MGI:1916649 – Uncharacterized protein C1orf21 homolog in Mus musculus [Q8K207]

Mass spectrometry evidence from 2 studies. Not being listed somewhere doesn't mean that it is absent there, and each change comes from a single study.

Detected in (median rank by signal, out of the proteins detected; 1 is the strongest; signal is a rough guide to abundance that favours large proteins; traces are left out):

- hypothalamus — no. 4400 of 6300 (1 study)

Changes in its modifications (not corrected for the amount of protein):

- S115 phosphorylation (Q8K207): chronic insulin vs untreated, both insulin-stimulated [mouse 3T3-L1 adipocytes differentiated in culture]: 2.7× higher (n=4)
- S115 phosphorylation (Q8K207): chronic insulin vs untreated, both unstimulated [mouse 3T3-L1 adipocytes differentiated in culture]: 2.3× higher (n=4)
- S95 phosphorylation (Q8K207): dexamethasone vs untreated, both unstimulated [mouse 3T3-L1 adipocytes differentiated in culture]: 2.3× higher (n=4)